## Plasmodium falciparum PF3D7_1465800 Dynein beta chain, putative [Q8IKH9]

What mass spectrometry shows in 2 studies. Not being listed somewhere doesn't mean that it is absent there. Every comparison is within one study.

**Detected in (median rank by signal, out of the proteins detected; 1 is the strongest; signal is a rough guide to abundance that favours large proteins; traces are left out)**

- cultured cells [#1300 of 4200 (1 study)]
- stage V gametocytes [#1500 of 2300 (1 study)]

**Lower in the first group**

- GID2 knockout vs wild type — Plasmodium falciparum parasites in cultured human red blood cells, whole cell lysate — 2.9x (n=5)
- DPL deletion vs wild type, day 6 — Plasmodium falciparum IGP2 gametocytes in cultured human red blood cells — 4.1x (n=4)
- DPL deletion vs wild type, day 9 — Plasmodium falciparum IGP2 gametocytes in cultured human red blood cells — 8.7x (n=4)
- DPL deletion vs wild type, day 12 — Plasmodium falciparum IGP2 gametocytes in cultured human red blood cells — 9.4x (n=4)